## iscS (Cysteine desulfurase IscS), Pseudomonas aeruginosa [Q9HXI8]

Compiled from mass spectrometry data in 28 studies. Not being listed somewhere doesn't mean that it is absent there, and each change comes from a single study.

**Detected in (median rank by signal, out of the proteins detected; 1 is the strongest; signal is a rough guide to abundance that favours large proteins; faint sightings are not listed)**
• cultured cells (Pseudomonas aeruginosa with Pseudomonas phage WCHPA-P1) [rank 100 of 3400 (1 study)]
• cultured cells (Pseudomonas aeruginosa with Pseudomonas phage phiKZ) [rank 120 of 3000 (2 studies, 72 to 180)]
• cultured cells [rank 270 of 2500 (22 studies, middle half 190 to 350)]
• intracellular in epithelial cells (Pseudomonas aeruginosa with Homo sapiens) [rank 450 of 4200 (1 study)]
• pellicle biofilm [rank 790 of 1800 (1 study)]

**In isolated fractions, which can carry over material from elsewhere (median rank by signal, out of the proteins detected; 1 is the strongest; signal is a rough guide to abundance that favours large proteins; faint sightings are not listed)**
• cultured cells, soluble fraction [rank 170 of 2200 (1 study)]
• cultured cells, cell surface [rank 140 of 930 (1 study)]
• cultured cells, extracellular vesicles [rank 300 of 1800 (1 study)]
• cultured cells, membranes [rank 580 of 3600 (1 study)]

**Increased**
• Pseudomonas aeruginosa cultured in LB medium to early stationary phase; oxaborole-resistant mutant 11 vs wild type: 1.6-fold (n=4)
• Pseudomonas aeruginosa UCBPP-PA14 cells in MOPS minimal medium; nutrient-replete growth vs 48 h nitrogen starvation: 2.2-fold (n=4)

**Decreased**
• Pseudomonas aeruginosa clinical isolate LESB58 grown in cation-adjusted Mueller-Hinton broth; carbenicillin (4 h) vs untreated 4 h control: 1.5-fold (n=4)